# Rattus norvegicus Ppl (Periplakin)

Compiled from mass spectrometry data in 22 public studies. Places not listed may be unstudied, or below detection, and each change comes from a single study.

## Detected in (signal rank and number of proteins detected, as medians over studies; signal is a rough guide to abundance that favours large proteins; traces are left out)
lung | no. 740 of 7600 (2 studies, 660 to 820)
bone marrow mesenchymal stromal cells | no. 860 of 7300 (1 study)
neurointermediate lobe of pituitary | no. 1100 of 7400 (2 studies, 990 to 1200)
bronchoalveolar lavage fluid | no. 500 of 1100 (1 study)
right atrium | no. 1200 of 5700 (1 study)
left atrium | no. 1200 of 5600 (1 study)
prostate | no. 1200 of 3900 (1 study)
astrocytes | no. 1700 of 3700 (1 study)
PC12 cells | no. 2000 of 3600 (1 study)
right ventricle | no. 2600 of 5300 (1 study)
cardiomyocytes | no. 2400 of 4000 (1 study)
Sertoli cells | no. 2700 of 4400 (1 study)
kidney | no. 3500 of 7300 (3 studies, 1700 to 3800)
submandibular gland | no. 2900 of 4700 (1 study)
cultured neuronal cells | no. 3500 of 6300 (1 study)
spinal cord | no. 4300 of 7100 (1 study)
heart | no. 4200 of 6500 (2 studies, 4100 to 4400)
INS-1E cells | no. 6200 of 10000 (1 study)

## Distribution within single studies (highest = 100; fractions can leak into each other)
left atrium 100, right atrium 93, right ventricle 22, left ventricle 8
lung 100, skeletal muscle 61, kidney 9, testis 7

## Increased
neonatal rat ventricular myocytes in culture; Tbx18 transduction vs GFP transduction: 1.5-fold (n=5)

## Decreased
angiotumoroids of primary rat breast tumor cells co-cultured with adipose-derived microvascular fragments in low-attachment culture vs spheroids of primary rat breast tumor cells grown in low-attachment culture; angiotumoroid (tumor cells plus microvascular fragments) vs tumor cell spheroid: quantified only in Tumor spheroid (n=4)
rat INS-1E insulinoma cells; thapsigargin 200 nM (16 h) vs untreated: 1.7-fold (n=2)
rat INS-1E insulinoma cells; thapsigargin 200 nM (24 h) vs untreated: 2-fold (n=2)

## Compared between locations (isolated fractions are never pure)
Rattus norvegicus INS-1E cells; cytoplasm vs total lysate: 1.8-fold higher (n=3)
Rattus norvegicus INS-1E cells; nucleus vs total lysate: 1.9-fold higher (n=3)
heart tissue of rats; left atrium vs left ventricle: 12-fold higher (n=3)
Rattus norvegicus; lung vs kidney: 10-fold higher (n=4)
heart tissue of rats; right atrium vs right ventricle: 4.2-fold higher (n=3)
Rattus norvegicus; leg muscle vs kidney: 7.5-fold higher (n=4)